Tubulin gamma chain (g-tub), Plasmodium falciparum

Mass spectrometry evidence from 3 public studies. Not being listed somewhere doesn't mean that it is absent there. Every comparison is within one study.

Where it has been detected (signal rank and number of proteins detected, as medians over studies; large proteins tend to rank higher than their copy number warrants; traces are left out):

• ookinetes | no. 420 of 1400 (1 study)
• gametocytes | no. 1200 of 2400 (1 study)

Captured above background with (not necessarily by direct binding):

• streptavidin pull-downs from PfFBXO1-TurboID Plasmodium falciparum schizonts; PfFBXO1-TurboID with biotin vs without biotin: quantified only in biotin (n=3)